Title: Mmp3, Stromelysin-1, Mus musculus

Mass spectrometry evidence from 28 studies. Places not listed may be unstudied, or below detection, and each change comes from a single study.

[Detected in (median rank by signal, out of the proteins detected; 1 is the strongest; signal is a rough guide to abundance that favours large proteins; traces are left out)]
lung fibroblasts: rank 480 of 7100 (1 study)
synovial fluid: rank 360 of 2000 (1 study)
pulmonary artery smooth muscle cells: rank 640 of 2200 (1 study)
cecal submucosal edema: rank 650 of 2100 (1 study)
urine: rank 1100 of 2000 (1 study)
aortic arch: rank 1100 of 1700 (1 study)
ML-1 cells: rank 2400 of 7000 (1 study)
colon: rank 2900 of 7500 (1 study)
aorta: rank 1900 of 2900 (2 studies, 910 to 2900)
thoracic aorta: rank 4000 of 7900 (1 study)
subcutaneous adipose tissue: rank 5300 of 8700 (1 study)
lung: rank 5700 of 9700 (1 study)

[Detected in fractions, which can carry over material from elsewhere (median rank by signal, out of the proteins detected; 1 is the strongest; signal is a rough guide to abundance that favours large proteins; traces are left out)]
cardiac fibroblasts, culture medium: rank 3 of 34 (1 study)
brain endothelial cells, culture medium: rank 160 of 2000 (1 study)
astrocytes, culture medium: rank 310 of 3400 (1 study)
pancreatic cancer cells, culture medium: rank 580 of 2800 (1 study)
gonadal white adipocytes, culture medium: rank 1200 of 6900 (1 study)
bone marrow neutrophils, neutrophil extracellular traps (Mus musculus with SFTS virus): rank 1100 of 4200 (1 study)

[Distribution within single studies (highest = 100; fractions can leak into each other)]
fractions of 4T1 cells: 2800 g pellet 100, small extracellular vesicles 85, motile vesicles 58, large extracellular vesicles 36, down to blebbisomes 32

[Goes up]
aorta arch of adult male Ldlr-/- mice | high-fat diet vs normal chow diet | 17× (n=5)
aorta of Ldlr-deficient mice | high-fat diet vs regular chow diet, 6 months | 7× (n=4)
conditioned Opti-MEM medium (secretome) of doxycycline-induced Cas9 mouse embryonic fibroblasts | Dmxl1 and Dmxl2 double knockout vs control sgRNA | 15× (n=5)
lung of adult C57BL/6J mice | bleomycin (21 days) vs PBS, in wild type | 1.3× (n=3)
pancreas of mice | cerulein-induced acute pancreatitis vs sham | quantified only in AP (n=6)
back skin of adult mice | imiquimod with vehicle gel vs vehicle gel only | 2.3× (n=6)
superior mesenteric artery of 14-week-old mice | smooth muscle-specific LRP1 knockout vs wild type | quantified only in LRP1 knockout (n=4)
tears of adult female mice | corneal abrasion (18 h) vs basal, in Pax6+/+ mice | quantified only in Female WT abraded (n=5)
24 h urine collections from adult LRP2(fl/fl);apoE-Cre mice | proximal tubule megalin deletion vs Cre-negative control, before cardiac arrest and CPR | 6.8× (n=2)

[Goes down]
newly synthesized secreted proteins from short-term cultured primary cardiac fibroblasts of healthy adult mice | TGF-β1 vs TGF-β receptor inhibitor SB-431542 | 7.7× (n=6)
medium conditioned for 24 h by gonadal white adipose tissue adipocytes from high-fat-diet-fed mice | medium from Atg7 knockout adipocytes vs medium from wild type adipocytes, both on high-fat diet | 15× (n=4)
conditioned medium of cultured pancreatic cancer cells derived from KPCP mouse tumors | BB94 vs DMSO | 2.4× (n=3)

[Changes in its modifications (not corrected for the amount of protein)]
T267 O-GalNAc glycosylation (P28862): submandibular gland of six-month-old male mice | Galnt3 knockout vs wild type | 1.5× lower (n=2)